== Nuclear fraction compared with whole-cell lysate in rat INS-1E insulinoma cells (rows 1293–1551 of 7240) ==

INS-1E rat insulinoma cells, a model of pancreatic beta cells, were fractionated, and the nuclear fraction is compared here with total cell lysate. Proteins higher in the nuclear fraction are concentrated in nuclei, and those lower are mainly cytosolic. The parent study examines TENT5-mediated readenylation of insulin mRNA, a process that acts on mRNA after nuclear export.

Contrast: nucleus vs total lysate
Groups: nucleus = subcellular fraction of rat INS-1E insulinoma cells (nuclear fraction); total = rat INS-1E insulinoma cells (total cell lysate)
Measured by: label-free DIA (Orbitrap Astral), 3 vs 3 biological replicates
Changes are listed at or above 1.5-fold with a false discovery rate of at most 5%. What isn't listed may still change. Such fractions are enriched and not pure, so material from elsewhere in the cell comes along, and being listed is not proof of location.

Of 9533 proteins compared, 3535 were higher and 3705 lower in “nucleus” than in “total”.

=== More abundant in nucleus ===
Bclaf3: 8.4×; Fcf1: 8.4×; Ndufs1: 8.4×; Kmt5b: 8.4×; Sdad1: 8.4×; Znf513: 8.4×; Uqcr10: 8.4×; Mtch1: 8.4×; Zfpl: 8.4×; Zfp354c: 8.4×; Shroom2: 8.4×; Morc4: 8.3×; Pop4: 8.3×; Usp36: 8.3×; A0ABK0LKL6 (Ligand-dependent nuclear receptor corepressor-like protein): 8.3×.
Atad1: 8.3×; Zfp444: 8.3×; Zfp455: 8.3×; Zfp397: 8.3×; Zfp707l1: 8.3×; Prpf3: 8.3×; Lmnb1: 8.3×; Tprn: 8.3×; C1h11orf98: 8.2×; Tmod3: 8.2×; Nfkbil1: 8.2×; Rex2l2: 8.2×; Ddx52: 8.2×; Arvcf: 8.2×; Pop5: 8.2×.
Wdr18: 8.2×; Rprd2: 8.2×; Plekhg3: 8.2×; Zfp507: 8.2×; Mt-nd2: 8.2×; Mtx1: 8.2×; Ddx17: 8.2×; Zmynd8: 8.2×; N4bp3: 8.2×; Dclre1b: 8.1×; Rmdn2: 8.1×; Add2: 8.1×; Ndufa10: 8.1×; Satb2: 8.1×; Rlf: 8.1×.
Pakap: 8.1×; Tfip11: 8.1×; Mllt10: 8.1×; Smc5: 8.1×; Dnase1l1: 8.1×; Gle1: 8.1×; Tra2b: 8.1×; Zmym2: 8.1×; Dhx34: 8.1×; Luc7l1: 8.1×; Nop16: 8.1×; Rnf41: 8.1×; Ccnl1: 8.1×; Trim35: 8×; Hnrnpc: 8×.
Pspc1: 8×; Pnn: 8×; Ash1l: 8×; Uhmk1: 8×; Armcx6: 8×; Parp9: 8×; Zfp592: 8×; Sfpq: 8×; Kpna4: 8×; Safb: 8×; Palm: 8×; Mtx3: 8×; Bak1: 7.9×; Ndufs2: 7.9×; Ezh1: 7.9×.
Spice1: 7.9×; Dixdc1: 7.9×; Chd4: 7.9×; Dkc1: 7.9×; Rbak: 7.9×; Zfp948: 7.9×; Zfp462: 7.9×; Vdac1: 7.9×; Npat: 7.9×; Kdm6b: 7.9×; Dhx8: 7.9×; Cwc22: 7.9×; Ndufs6: 7.9×; Zc3h10: 7.8×; Raly: 7.8×.
Macroh2a1: 7.8×; Rsl1: 7.8×; Uqcrfs1: 7.8×; Rbmx: 7.8×; Ppan: 7.8×; Arhgef39: 7.8×; Syne1: 7.8×; Bmp2k: 7.7×; Ccdc59: 7.7×; Zfp347: 7.7×; Rai14: 7.7×; Caap1: 7.7×; Syne2: 7.7×; Zfp27: 7.7×; Nuak1: 7.7×.
Rbm10: 7.7×; Mylk2: 7.7×; Flot1: 7.7×; Syne4: 7.7×; Utp23: 7.7×; Knop1: 7.7×; St18: 7.7×; Cpsf6: 7.7×; Paf1: 7.7×; Zbtb41: 7.7×; Cstf1: 7.7×; Cpsf2: 7.7×; Ccdc15: 7.7×; Phf20l1: 7.7×; Sympk: 7.6×.
Tmod1: 7.6×; C1h19orf47: 7.6×; Mdn1: 7.6×; Cenpq: 7.6×; Zbtb5: 7.6×; Fxyd6: 7.6×; Exosc10: 7.6×; Lyn: 7.6×; Tra2a: 7.6×.

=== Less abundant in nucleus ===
Rbsn: 11×; Gspt2: 11×; Chmp4b: 11×; Psmb8: 11×; Pde1c: 11×; Ate1: 11×; Rars1: 11×; Fam241b: 11×; Pfdn2: 11×; Arpin: 11×; Chm: 11×; Idi1: 11×; Ppp1r21: 11×; Pak2: 11×; Fkbp3: 11×; Abr: 11×; Vsnl1: 11×; Lars1: 11×; Cops2: 11×; Gapvd1: 11×; Sugt1: 11×; Psma1: 11×.
Snf8: 11×; Eif2b3: 11×; Nhlrc2: 11×; Rexo2: 11×; Ntan1: 11×; Selenok: 11×; Stat3: 11×; Hspa4l: 11×; Pin1: 11×; Rbp1: 11×; Mon2: 11×; Vasp: 11×; Psmb9: 11×; Ubl4a: 11×; Rwdd4: 11×; Ptrhd1: 11×; Ube2q1: 11×; St13: 11×; Psmb4: 11×; Tln1: 11×; Clic4: 11×; Hsp90ab1: 11×.
Aimp1: 11×; Zfp330: 11×; Rnf14: 11×; Uck2: 11×; Ppp1r11: 11×; Yars1: 11×; Plcb4: 11×; Ado: 11×; Map4: 11×; Iqgap1: 11×; Arfgef2: 10×; Hdhd2: 10×; Aldh9a1: 10×; Cadps: 10×; Aip: 10×; Stk39: 10×; Osbp: 10×; Ppp1r3d: 10×; Mapk1: 10×; Pank1: 10×; Rbm12: 10×; Atg7: 10×.
Fbxo7: 10×; Farsa: 10×; Trmt5: 10×; Bzw2: 10×; Ranbp3: 10×; Ehd1: 10×; Ddah2: 10×; Ciao1: 10×; Rtca: 10×; Gyg1: 10×; Sepsecs: 10×; LOC134480898: 10×; Fam135b: 10×; Casp2: 10×; Agl: 10×; Hpf1: 10×; Oxsr1: 10×; Cops3: 10×; Lypla1: 10×; Ssh3: 10×; Naa10: 10×; Rap1gds1: 10×.
Sephs1: 10×; Ecpas: 10×; Rasa1: 10×; Eif2b5: 10×; Gss: 9.9×; Gbp7: 9.9×; Huwe1: 9.9×; Ppm1f: 9.9×; Armc6: 9.9×; Txnl4a: 9.9×; Cad: 9.9×; Cops6: 9.9×; Prepl: 9.9×; Cdc37: 9.9×; Rheb: 9.9×; Iars1: 9.8×; Wasl: 9.8×; Rela: 9.8×; Eprs1: 9.8×; Tcea1: 9.8×; Ubac1: 9.8×; Vps36: 9.8×.
Nqo1: 9.7×; Nnat: 9.7×; Map2k2: 9.7×; Ppp1r2: 9.7×; Fyb1: 9.7×; Eef2: 9.7×; Mms19: 9.6×; Fbxl15: 9.6×; Camk1: 9.6×; Lyrm2: 9.6×; Ube3c: 9.6×; Arfip1: 9.6×; Dph6: 9.6×; Arl2: 9.6×; Chmp3: 9.5×; Impdh1: 9.4×; Ptpn12: 9.4×; Rrm2b: 9.4×; Niban2: 9.4×; Tes: 9.4×.